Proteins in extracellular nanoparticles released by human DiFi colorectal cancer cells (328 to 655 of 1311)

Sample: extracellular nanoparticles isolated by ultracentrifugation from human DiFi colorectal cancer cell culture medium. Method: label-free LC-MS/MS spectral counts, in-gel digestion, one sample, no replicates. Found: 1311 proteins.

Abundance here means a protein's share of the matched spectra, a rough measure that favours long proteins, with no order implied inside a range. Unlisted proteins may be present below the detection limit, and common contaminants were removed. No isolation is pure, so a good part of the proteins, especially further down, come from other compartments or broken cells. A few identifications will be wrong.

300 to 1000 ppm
ATP-binding cassette sub-family E member 1 (ABCE1) [usual location: cytoplasm and mitochondrion]
Very long-chain specific acyl-CoA dehydrogenase, mitochondrial (ACADVL) [usual location: mitochondrion]
Cytoplasmic aconitate hydratase (ACO1) [usual location: cytoplasm and cytosol]
Actin-like protein 6A (ACTL6A) [usual location: nucleus]
Alpha-centractin (ACTR1A) [usual location: cytoplasm and cytoskeleton]
Aminoacylase-1 (ACY1) [usual location: cytoplasm]
Disintegrin and metalloproteinase domain-containing protein 10 (ADAM10) [usual location: cell membrane and Golgi]
Alcohol dehydrogenase class-3 (ADH5) [usual location: cytoplasm]
Adenylosuccinate synthetase isozyme 2 (ADSS2) [usual location: cytoplasm and mitochondrion]
Aminoacyl tRNA synthase complex-interacting multifunctional protein 2 (AIMP2) [usual location: cytoplasm and cytosol]
Aldo-keto reductase family 1 member C3 (AKR1C3) [usual location: cytoplasm]
Delta-1-pyrroline-5-carboxylate synthase (ALDH18A1) [usual location: mitochondrion]
Aldehyde dehydrogenase X, mitochondrial (ALDH1B1) [usual location: mitochondrion]
Aldehyde dehydrogenase, mitochondrial (ALDH2) [usual location: mitochondrion]
4-trimethylaminobutyraldehyde dehydrogenase (ALDH9A1) [usual location: cytoplasm and cytosol]
AP-1 complex subunit beta-1 (AP1B1) [usual location: Golgi and cytoplasmic vesicle]
AP-1 complex subunit gamma-like 2 (AP1G2) [usual location: Golgi and cytoplasmic vesicle membrane]
AP-1 complex subunit mu-1 (AP1M1) [usual location: Golgi and cytoplasmic vesicle]
AP-2 complex subunit alpha-2 (AP2A2) [usual location: cell membrane and membrane]
AP-3 complex subunit delta-1 (AP3D1) [usual location: cytoplasm and Golgi]
DNA repair nuclease/redox regulator APEX1 (APEX1) [usual location: nucleus and nucleolus]
Amyloid-beta precursor protein (APP) [usual location: cell membrane and membrane]
Adenine phosphoribosyltransferase (APRT) [usual location: cytoplasm]
Brefeldin A-inhibited guanine nucleotide-exchange protein 2 (ARFGEF2) [usual location: cytoplasm and membrane]
Rho guanine nucleotide exchange factor 1 (ARHGEF1) [usual location: cytoplasm and membrane]
Actin-related protein 2/3 complex subunit 2 (ARPC2) [usual location: cytoplasm and cytoskeleton]
Actin-related protein 2/3 complex subunit 3 (ARPC3) [usual location: cytoplasm and cytoskeleton]
Actin-related protein 2/3 complex subunit 4 (ARPC4) [usual location: cytoplasm and cytoskeleton]
Beta-arrestin-1 (ARRB1) [usual location: cytoplasm and nucleus]
Argininosuccinate lyase (ASL)
V-type proton ATPase catalytic subunit A (ATP6V1A) [usual location: cytoplasm and cytosol]
N-acetyllactosaminide beta-1,3-N-acetylglucosaminyltransferase 3 (B3GNT3) [usual location: Golgi]
Bone morphogenetic protein 4 (BMP4) [usual location: secreted and extracellular space]
Mitotic checkpoint protein BUB3 (BUB3) [usual location: nucleus and chromosome]
Calmodulin-1 (CALM1) [usual location: cytoplasm and cytoskeleton]
F-actin-capping protein subunit alpha-2 (CAPZA2)
Histone-arginine methyltransferase CARM1 (CARM1) [usual location: nucleus and cytoplasm]
F-actin-uncapping protein LRRC16A (CARMIL1) [usual location: cytoplasm and cytoskeleton]
Probable cysteine--tRNA ligase, mitochondrial (CARS2) [usual location: mitochondrion]
Carbonyl reductase [NADPH] 1 (CBR1) [usual location: cytoplasm]
Cell cycle and apoptosis regulator protein 2 (CCAR2) [usual location: nucleus and cytoplasm]
CD81 antigen (CD81) [usual location: cell membrane and basolateral cell membrane]
CD9 antigen (CD9) [usual location: cell membrane and membrane]
Hsp90 co-chaperone Cdc37 (CDC37) [usual location: cytoplasm]
Cell division control protein 42 homolog (CDC42) [usual location: cell membrane and cytoplasm]
Chromodomain-helicase-DNA-binding protein 4 (CHD4) [usual location: nucleus and cytoplasm]
Cytoskeleton-associated protein 5 (CKAP5) [usual location: cytoplasm and cytoskeleton]
Creatine kinase U-type, mitochondrial (CKMT1A) [usual location: mitochondrion]
Calsyntenin-1 (CLSTN1) [usual location: postsynaptic cell membrane and endoplasmic reticulum]
Calsyntenin-2 (CLSTN2) [usual location: postsynaptic cell membrane and endoplasmic reticulum]
N-acylneuraminate cytidylyltransferase (CMAS) [usual location: nucleus]
Coatomer subunit gamma-2 (COPG2) [usual location: cytoplasm and cytosol]
COP9 signalosome complex subunit 4 (COPS4) [usual location: cytoplasm and nucleus]
Coronin-1B (CORO1B) [usual location: cytoplasm and cytoskeleton]
Coronin-1C (CORO1C) [usual location: cell membrane and cell projection]
Cleavage and polyadenylation specificity factor subunit 2 (CPSF2) [usual location: nucleus]
Lambda-crystallin homolog (CRYL1) [usual location: cytoplasm]
Citrate synthase, mitochondrial (CS) [usual location: mitochondrion]
Catenin beta-1 (CTNNB1) [usual location: cytoplasm and nucleus]
CTP synthase 1 (CTPS1) [usual location: cytoplasm and cytosol]
Lysosomal protective protein (CTSA) [usual location: lysosome]
Dipeptidyl peptidase 1 (CTSC) [usual location: lysosome]
Cathepsin F (CTSF) [usual location: lysosome]
Cullin-2 (CUL2) [usual location: nucleus]
Cullin-3 (CUL3) [usual location: nucleus and Golgi]
Cullin-4A (CUL4A)
ATP-dependent RNA helicase DDX1 (DDX1) [usual location: nucleus and cytoplasm]
Probable ATP-dependent RNA helicase DDX17 (DDX17) [usual location: nucleus and nucleolus]
Nucleolar RNA helicase 2 (DDX21) [usual location: nucleus and nucleolus]
Spliceosome RNA helicase DDX39B (DDX39B) [usual location: nucleus and cytoplasm]
ATP-dependent RNA helicase DDX3X (DDX3X) [usual location: cell membrane and nucleus]
ATP-dependent DNA/RNA helicase DHX36 (DHX36) [usual location: nucleus and cytoplasm]
Protein diaphanous homolog 1 (DIAPH1) [usual location: cell membrane and cell projection]
Exosome complex exonuclease RRP44 (DIS3) [usual location: cytoplasm and nucleus]
DnaJ homolog subfamily A member 1 (DNAJA1) [usual location: membrane and cytoplasm]
DnaJ homolog subfamily A member 2 (DNAJA2) [usual location: membrane]
DnaJ homolog subfamily B member 1 (DNAJB1) [usual location: cytoplasm and nucleus]
DnaJ homolog subfamily B member 11 (DNAJB11) [usual location: endoplasmic reticulum]
Dipeptidyl peptidase 3 (DPP3) [usual location: cytoplasm and cytosol]
Dipeptidyl peptidase 9 (DPP9) [usual location: cytoplasm and cytosol]
Developmentally-regulated GTP-binding protein 1 (DRG1) [usual location: nucleus and cytoplasm]
Cytoplasmic dynein 1 light intermediate chain 1 (DYNC1LI1) [usual location: cytoplasm and chromosome]
Elongation factor 1-delta (EEF1D) [usual location: nucleus]
Eukaryotic translation elongation factor 1 epsilon-1 (EEF1E1) [usual location: cytoplasm and cytosol]
Translation initiation factor eIF2B subunit alpha (EIF2B1) [usual location: cytoplasm and cytosol]
Eukaryotic translation initiation factor 2 subunit 2 (EIF2S2) [usual location: cytoplasm and cytosol]
Eukaryotic translation initiation factor 3 subunit D (EIF3D) [usual location: cytoplasm]
Eukaryotic translation initiation factor 3 subunit H (EIF3H) [usual location: cytoplasm]
Eukaryotic translation initiation factor 3 subunit I (EIF3I) [usual location: cytoplasm]
Eukaryotic translation initiation factor 5 (EIF5) [usual location: cytoplasm]
Eukaryotic translation initiation factor 6 (EIF6) [usual location: cytoplasm and nucleus]
Echinoderm microtubule-associated protein-like 3 (EML3) [usual location: cytoplasm and cytoskeleton]
Band 4.1-like protein 2 (EPB41L2) [usual location: cytoplasm and cytoskeleton]
Epithelial cell adhesion molecule (EPCAM) [usual location: lateral cell membrane and cell junction]
S-formylglutathione hydrolase (ESD) [usual location: cytoplasm and cytoplasmic vesicle]
Persulfide dioxygenase ETHE1, mitochondrial (ETHE1) [usual location: cytoplasm and nucleus]
Exostosin-1 (EXT1) [usual location: Golgi and endoplasmic reticulum]
Exostosin-2 (EXT2) [usual location: Golgi and endoplasmic reticulum]
Phenylalanine--tRNA ligase beta subunit (FARSB) [usual location: cytoplasm]
Fermitin family homolog 1 (FERMT1) [usual location: cytoplasm and cytoskeleton]
Fumarate hydratase, mitochondrial (FH) [usual location: mitochondrion and cytoplasm]
Protein flightless-1 homolog (FLII) [usual location: nucleus and cytoplasm]
Focadhesin (FOCAD) [usual location: cell junction and focal adhesion]
Glucose-6-phosphate 1-dehydrogenase (G6PD) [usual location: cytoplasm and cytosol]
Lysosomal acid glucosylceramidase (GBA1) [usual location: lysosome]
Glutamate--cysteine ligase catalytic subunit (GCLC)
Alpha-galactosidase A (GLA) [usual location: lysosome]
Golgi apparatus protein 1 (GLG1) [usual location: Golgi and cytoplasm]
Glutamate dehydrogenase 1, mitochondrial (GLUD1) [usual location: mitochondrion and endoplasmic reticulum]
Glutamine synthetase (GLUL) [usual location: cytoplasm and cytosol]
Bifunctional UDP-N-acetylglucosamine 2-epimerase/N-acetylmannosamine kinase (GNE) [usual location: cytoplasm and cytosol]
Cell surface A33 antigen (GPA33) [usual location: membrane]
COP9 signalosome complex subunit 1 (GPS1) [usual location: cytoplasm and nucleus]
Glutathione peroxidase 2 (GPX2) [usual location: cytoplasm and cytosol]
Glutamate-rich WD repeat-containing protein 1 (GRWD1) [usual location: nucleus and nucleolus]
Gelsolin (GSN) [usual location: cytoplasm and cytoskeleton]
Eukaryotic peptide chain release factor GTP-binding subunit ERF3A (GSPT1)
Glutathione reductase, mitochondrial (GSR) [usual location: mitochondrion and cytoplasm]
Beta-glucuronidase (GUSB) [usual location: lysosome]
Histone H1.2 (H1-2) [usual location: nucleus and chromosome]
Histone H1.5 (H1-5) [usual location: nucleus and chromosome]
Hydroxyacyl-coenzyme A dehydrogenase, mitochondrial (HADH) [usual location: mitochondrion]
Host cell factor 1 (HCFC1) [usual location: cytoplasm and nucleus]
Histone deacetylase 2 (HDAC2) [usual location: nucleus and cytoplasm]
HEAT repeat-containing protein 5B (HEATR5B) [usual location: cytoplasm and perinuclear region]
Hephaestin (HEPH) [usual location: basolateral cell membrane]
Beta-hexosaminidase subunit alpha (HEXA) [usual location: lysosome]
Beta-hexosaminidase subunit beta (HEXB) [usual location: lysosome and cytoplasmic vesicle]
Heterogeneous nuclear ribonucleoproteins C1/C2 (HNRNPC) [usual location: nucleus]
Heterogeneous nuclear ribonucleoprotein D0 (HNRNPD) [usual location: nucleus and cytoplasm]
Heterogeneous nuclear ribonucleoprotein F (HNRNPF) [usual location: nucleus and nucleoplasm]
Heterogeneous nuclear ribonucleoprotein L (HNRNPL) [usual location: nucleus and nucleoplasm]
Heterogeneous nuclear ribonucleoprotein R (HNRNPR) [usual location: nucleus and microsome]
Heterogeneous nuclear ribonucleoprotein U-like protein 1 (HNRNPUL1) [usual location: nucleus]
Stress-70 protein, mitochondrial (HSPA9) [usual location: mitochondrion and nucleus]
Huntingtin (HTT) [usual location: cytoplasm and nucleus]
Hypoxia up-regulated protein 1 (HYOU1) [usual location: endoplasmic reticulum]
Immunoglobulin superfamily member 8 (IGSF8) [usual location: cell membrane]
Interleukin enhancer-binding factor 2 (ILF2) [usual location: nucleus and nucleolus]
Integrin beta-1 (ITGB1) [usual location: cell membrane and cell projection]
Lysine-specific histone demethylase 1A (KDM1A) [usual location: nucleus and chromosome]
Far upstream element-binding protein 2 (KHSRP) [usual location: nucleus and cytoplasm]
Klotho (KL) [usual location: cell membrane and apical cell membrane]
Kinesin light chain 1 (KLC1) [usual location: cell projection and growth cone]
Importin subunit alpha-4 (KPNA3) [usual location: cytoplasm and nucleus]
Importin subunit alpha-3 (KPNA4) [usual location: cytoplasm and nucleus]
Laminin subunit alpha-2 (LAMA2) [usual location: secreted and extracellular space]
Laminin subunit alpha-3 (LAMA3) [usual location: secreted and extracellular space]
Laminin subunit gamma-2 (LAMC2) [usual location: secreted and extracellular space]
Plastin-2 (LCP1) [usual location: cytoplasm and cytoskeleton]
Galectin-3 (LGALS3) [usual location: cytoplasm and nucleus]
Galectin-4 (LGALS4)
Legumain (LGMN) [usual location: lysosome]
Prolow-density lipoprotein receptor-related protein 1 (LRP1) [usual location: cell membrane and membrane]
Leucine-rich PPR motif-containing protein, mitochondrial (LRPPRC) [usual location: mitochondrion and nucleus]
Mitogen-activated protein kinase 1 (MAPK1) [usual location: cytoplasm and cytoskeleton]
S-adenosylmethionine synthase isoform type-2 (MAT2A)
Membrane-bound transcription factor site-1 protease (MBTPS1) [usual location: endoplasmic reticulum and Golgi]
DNA replication licensing factor MCM5 (MCM5) [usual location: nucleus and chromosome]
Malate dehydrogenase, mitochondrial (MDH2) [usual location: mitochondrion]
NADP-dependent malic enzyme (ME1) [usual location: cytoplasm]
NAD-dependent malic enzyme, mitochondrial (ME2) [usual location: mitochondrion]
Methionine aminopeptidase 2 (METAP2) [usual location: cytoplasm]
Neprilysin (MME) [usual location: cell membrane]
Myosin regulatory light chain 12A (MYL12A)
Myosin light polypeptide 6 (MYL6)
Unconventional myosin-XVIIIa (MYO18A) [usual location: Golgi and cytoplasm]
N-alpha-acetyltransferase 15, NatA auxiliary subunit (NAA15) [usual location: cytoplasm and nucleus]
Glutamine-dependent NAD(+) synthetase (NADSYN1)
Nucleosome assembly protein 1-like 4 (NAP1L4) [usual location: nucleus and cytoplasm]
Nucleolin (NCL) [usual location: nucleus and nucleolus]
Omega-amidase NIT2 (NIT2) [usual location: cytoplasm]
Nucleoside diphosphate kinase B (NME2) [usual location: cytoplasm and cell projection]
Nucleolar protein 56 (NOP56) [usual location: nucleus and nucleolus]
Nucleolar protein 58 (NOP58) [usual location: nucleus and nucleolus]
Nuclear protein localization protein 4 homolog (NPLOC4) [usual location: cytoplasm and cytosol]
Nucleophosmin (NPM1) [usual location: nucleus and nucleolus]
NAD(P)H dehydrogenase [quinone] 1 (NQO1) [usual location: cytoplasm and cytosol]
Nardilysin (NRDC) [usual location: mitochondrion and cell projection]
Neuropilin-2 (NRP2) [usual location: membrane and secreted]
Vesicle-fusing ATPase (NSF) [usual location: cytoplasm]
RNA cytosine C(5)-methyltransferase NSUN2 (NSUN2) [usual location: nucleus and nucleolus]
Cytosolic purine 5'-nucleotidase (NT5C2) [usual location: cytoplasm and cytosol]
NudC domain-containing protein 1 (NUDCD1) [usual location: cytoplasm and nucleus]
Nuclear mitotic apparatus protein 1 (NUMA1) [usual location: nucleus and nucleoplasm]
Nuclear pore complex protein Nup107 (NUP107) [usual location: nucleus and nuclear pore complex]
Nuclear pore complex protein Nup133 (NUP133) [usual location: nucleus and nuclear pore complex]
Nuclear pore complex protein Nup155 (NUP155) [usual location: nucleus and nuclear pore complex]
Nuclear pore complex protein Nup205 (NUP205) [usual location: nucleus and nuclear pore complex]
Nuclear pore complex protein Nup93 (NUP93) [usual location: nucleus and nuclear pore complex]
Obg-like ATPase 1 (OLA1) [usual location: cytoplasm and nucleus]
Dynamin-like GTPase OPA1, mitochondrial (OPA1) [usual location: mitochondrion]
Ubiquitin thioesterase OTUB1 (OTUB1) [usual location: cytoplasm]
Platelet-activating factor acetylhydrolase IB subunit beta (PAFAH1B1) [usual location: cytoplasm and cytoskeleton]
Bifunctional 3'-phosphoadenosine 5'-phosphosulfate synthase 1 (PAPSS1)
Poly(rC)-binding protein 1 (PCBP1) [usual location: nucleus and cytoplasm]
Phosphoenolpyruvate carboxykinase [GTP], mitochondrial (PCK2) [usual location: mitochondrion]
Ethanolamine-phosphate cytidylyltransferase (PCYT2)
Protein disulfide-isomerase A3 (PDIA3) [usual location: endoplasmic reticulum and melanosome]
Protein disulfide-isomerase A4 (PDIA4) [usual location: endoplasmic reticulum and melanosome]
Protein disulfide-isomerase A6 (PDIA6) [usual location: endoplasmic reticulum and cell membrane]
Sister chromatid cohesion protein PDS5 homolog B (PDS5B) [usual location: nucleus]
Pyridoxal kinase (PDXK) [usual location: cytoplasm and cytosol]
ATP-dependent 6-phosphofructokinase, muscle type (PFKM) [usual location: cytoplasm]
Profilin-1 (PFN1) [usual location: cytoplasm and cytoskeleton]
Phosphoglycerate mutase 1 (PGAM1)
Glucose 1,6-bisphosphate synthase (PGM2L1) [usual location: cytoplasm and cytosol]
Phosphoacetylglucosamine mutase (PGM3)
Phospholipase B-like 1 (PLBD1) [usual location: lysosome]
Plastin-1 (PLS1) [usual location: cytoplasm and cell projection]
DNA-directed RNA polymerase I subunit RPA1 (POLR1A) [usual location: nucleus and nucleolus]
POTE ankyrin domain family member F (POTEF) [usual location: cytoplasm and cell cortex]
Serine/threonine-protein phosphatase PP1-alpha catalytic subunit (PPP1CA) [usual location: cytoplasm and nucleus]
Serine/threonine-protein phosphatase 2A catalytic subunit alpha isoform (PPP2CA) [usual location: cytoplasm and nucleus]
Serine/threonine-protein phosphatase 5 (PPP5C) [usual location: nucleus and cytoplasm]
Serine/threonine-protein phosphatase 6 catalytic subunit (PPP6C) [usual location: mitochondrion and cytoplasm]
Serine/threonine-protein phosphatase 6 regulatory subunit 3 (PPP6R3) [usual location: cytoplasm and nucleus]
Palmitoyl-protein thioesterase 1 (PPT1) [usual location: lysosome and secreted]
Peroxiredoxin-1 (PRDX1) [usual location: cytoplasm and melanosome]
Peroxiredoxin-2 (PRDX2) [usual location: cytoplasm]
Peroxiredoxin-4 (PRDX4) [usual location: cytoplasm and endoplasmic reticulum]
Peroxiredoxin-6 (PRDX6) [usual location: cytoplasm and lysosome]
cAMP-dependent protein kinase type II-alpha regulatory subunit (PRKAR2A) [usual location: cytoplasm and cell membrane]
Prominin-1 (PROM1) [usual location: apical cell membrane and cell projection]
Ribose-phosphate pyrophosphokinase 2 (PRPS2)
Serine protease 23 (PRSS23) [usual location: secreted]
Prosaposin (PSAP) [usual location: lysosome and secreted]
Proteasome subunit alpha type-5 (PSMA5) [usual location: cytoplasm and nucleus]
Proteasome subunit beta type-8 (PSMB8) [usual location: cytoplasm and nucleus]
26S proteasome non-ATPase regulatory subunit 13 (PSMD13)
26S proteasome non-ATPase regulatory subunit 14 (PSMD14)
26S proteasome non-ATPase regulatory subunit 7 (PSMD7)
Proteasome activator complex subunit 2 (PSME2)
Proteasome activator complex subunit 3 (PSME3) [usual location: nucleus and cytoplasm]
Proteasome activator complex subunit 4 (PSME4) [usual location: cytoplasm and cytosol]
Prostaglandin F2 receptor negative regulator (PTGFRN) [usual location: endoplasmic reticulum and Golgi]
Receptor-type tyrosine-protein phosphatase kappa (PTPRK) [usual location: cell junction and adherens junction]
Pyrroline-5-carboxylate reductase 3 (PYCR3) [usual location: cytoplasm]
Ras-related protein Rab-14 (RAB14) [usual location: recycling endosome and early endosome membrane]
Ras-related protein Rab-7a (RAB7A) [usual location: cytoplasmic vesicle and phagosome membrane]
Double-strand-break repair protein rad21 homolog (RAD21) [usual location: nucleus and chromosome]
DNA repair protein RAD50 (RAD50) [usual location: nucleus and chromosome]
GTP-binding nuclear protein Ran (RAN) [usual location: nucleus and cytoplasm]
E3 SUMO-protein ligase RanBP2 (RANBP2) [usual location: nucleus and nuclear pore complex]
Regulator of chromosome condensation (RCC1) [usual location: nucleus and chromosome]
ATP-dependent DNA helicase Q1 (RECQL) [usual location: nucleus]
Transforming protein RhoA (RHOA) [usual location: cell membrane and cytoplasm]
Replication protein A 70 kDa DNA-binding subunit (RPA1) [usual location: nucleus and pml body]
Ribose-5-phosphate isomerase (RPIA)
Large ribosomal subunit protein uL1 (RPL10A) [usual location: cytoplasm]
Large ribosomal subunit protein uL5 (RPL11) [usual location: nucleus and nucleolus]
Large ribosomal subunit protein uL11 (RPL12) [usual location: cytoplasm]
Large ribosomal subunit protein uL18 (RPL5) [usual location: cytoplasm and nucleus]
Small ribosomal subunit protein uS17 (RPS11) [usual location: cytoplasm and nucleus]
Small ribosomal subunit protein uS9 (RPS16) [usual location: cytoplasm and nucleus]
Small ribosomal subunit protein eS17 (RPS17) [usual location: cytoplasm and nucleus]
Small ribosomal subunit protein uS13 (RPS18) [usual location: cytoplasm]
Small ribosomal subunit protein eS1 (RPS3A) [usual location: cytoplasm and nucleus]
Small ribosomal subunit protein eS4, X isoform (RPS4X) [usual location: cytoplasm and nucleus]
Small ribosomal subunit protein uS7 (RPS5) [usual location: cytoplasm and nucleus]
Ribosomal protein S6 kinase alpha-3 (RPS6KA3) [usual location: nucleus and cytoplasm]
Small ribosomal subunit protein uS4 (RPS9) [usual location: cytoplasm and nucleus]
Reticulon-4 (RTN4) [usual location: endoplasmic reticulum and cell membrane]
Protein S100-A6 (S100A6) [usual location: nucleus and cytoplasm]
SUMO-activating enzyme subunit 1 (SAE1) [usual location: nucleus]
Serine--tRNA ligase, cytoplasmic (SARS1) [usual location: cytoplasm and nucleus]
Spliceosome associated factor 3, U4/U6 recycling protein (SART3) [usual location: nucleus and nucleoplasm]
DNA-binding protein SATB1 (SATB1) [usual location: nucleus and pml body]
Sec1 family domain-containing protein 1 (SCFD1) [usual location: cytoplasm and endoplasmic reticulum]
Syntenin-1 (SDCBP) [usual location: cell junction and focal adhesion]
Protein transport protein Sec23A (SEC23A) [usual location: cytoplasmic vesicle and copii-coated vesicle membrane]
Protein transport protein Sec23B (SEC23B) [usual location: cytoplasmic vesicle and copii-coated vesicle membrane]
Protein transport protein Sec24B (SEC24B) [usual location: cytoplasmic vesicle and copii-coated vesicle membrane]
Protein transport protein Sec24C (SEC24C) [usual location: cytoplasmic vesicle and copii-coated vesicle membrane]
Methanethiol oxidase (SELENBP1) [usual location: nucleus and cytoplasm]
Semaphorin-3A (SEMA3A) [usual location: secreted]
Septin-11 (SEPTIN11) [usual location: cytoplasm and cytoskeleton]
Septin-2 (SEPTIN2) [usual location: cytoplasm and cytoskeleton]
Septin-7 (SEPTIN7) [usual location: cytoplasm and chromosome]
Septin-9 (SEPTIN9) [usual location: cytoplasm and cytoskeleton]
Leukocyte elastase inhibitor (SERPINB1) [usual location: secreted and cytoplasm]
Serpin B5 (SERPINB5) [usual location: secreted and extracellular space]
Serpin H1 (SERPINH1) [usual location: endoplasmic reticulum]
Splicing factor 3A subunit 3 (SF3A3) [usual location: nucleus]
Splicing factor 3B subunit 2 (SF3B2) [usual location: nucleus]
Splicing factor, proline- and glutamine-rich (SFPQ) [usual location: nucleus and cytoplasm]
Solute carrier family 12 member 2 (SLC12A2) [usual location: basolateral cell membrane]
SWI/SNF complex subunit SMARCC1 (SMARCC1) [usual location: nucleus and cytoplasm]
Structural maintenance of chromosomes protein 4 (SMC4) [usual location: nucleus and cytoplasm]
SPARC-related modular calcium-binding protein 1 (SMOC1) [usual location: secreted and extracellular space]
Spermine synthase (SMS)
Small nuclear ribonucleoprotein Sm D1 (SNRPD1) [usual location: cytoplasm and cytosol]
Serrate RNA effector molecule homolog (SRRT) [usual location: nucleus and nucleoplasm]
FACT complex subunit SSRP1 (SSRP1) [usual location: nucleus and nucleolus]
Signal transducer and activator of transcription 1-alpha/beta (STAT1) [usual location: cytoplasm and nucleus]
Serine-threonine kinase receptor-associated protein (STRAP) [usual location: cytoplasm and nucleus]
FACT complex subunit SPT16 (SUPT16H) [usual location: nucleus and chromosome]
Transgelin-2 (TAGLN2)
Transaldolase (TALDO1) [usual location: nucleus and cytoplasm]
Tubulointerstitial nephritis antigen-like (TINAGL1) [usual location: secreted]
Thymidine kinase, cytosolic (TK1) [usual location: cytoplasm]
Talin-2 (TLN2) [usual location: cytoplasm and cell junction]
Mitochondrial import receptor subunit TOM70 (TOMM70) [usual location: mitochondrion]
DNA topoisomerase 1 (TOP1) [usual location: nucleus and nucleolus]
DNA topoisomerase 2-alpha (TOP2A) [usual location: cytoplasm and nucleus]
Torsin-1B (TOR1B) [usual location: endoplasmic reticulum and nucleus]
Triosephosphate isomerase (TPI1) [usual location: cytoplasm]
Metalloprotease TIKI1 (TRABD2A) [usual location: cell membrane]
tRNA (adenine(58)-N(1))-methyltransferase non-catalytic subunit TRM6 (TRMT6) [usual location: nucleus]
Transformation/transcription domain-associated protein (TRRAP) [usual location: nucleus]
Translin (TSN) [usual location: cytoplasm and nucleus]
Tetraspanin-6 (TSPAN6) [usual location: membrane]
Tetraspanin-8 (TSPAN8) [usual location: cell membrane]
Ubiquitin-like modifier-activating enzyme 6 (UBA6)
Protein unc-45 homolog A (UNC45A) [usual location: cytoplasm and perinuclear region]
General vesicular transport factor p115 (USO1) [usual location: cytoplasm and cytosol]
Vasodilator-stimulated phosphoprotein (VASP) [usual location: cytoplasm and cytoskeleton]
Synaptic vesicle membrane protein VAT-1 homolog (VAT1) [usual location: cytoplasm and mitochondrion]
Vacuolar protein sorting-associated protein 29 (VPS29) [usual location: cytoplasm and membrane]
Ribosome biogenesis protein WDR12 (WDR12) [usual location: nucleus and nucleolus]
Xaa-Pro aminopeptidase 1 (XPNPEP1) [usual location: cytoplasm and cytosol]
Exportin-4 (XPO4) [usual location: cytoplasm and nucleus]
Exportin-5 (XPO5) [usual location: nucleus and cytoplasm]
Exportin-T (XPOT) [usual location: nucleus and cytoplasm]
5'-3' exoribonuclease 2 (XRN2) [usual location: nucleus and nucleolus]
14-3-3 protein gamma (YWHAG) [usual location: cytoplasm and cytosol]
14-3-3 protein eta (YWHAH)
14-3-3 protein theta (YWHAQ) [usual location: cytoplasm]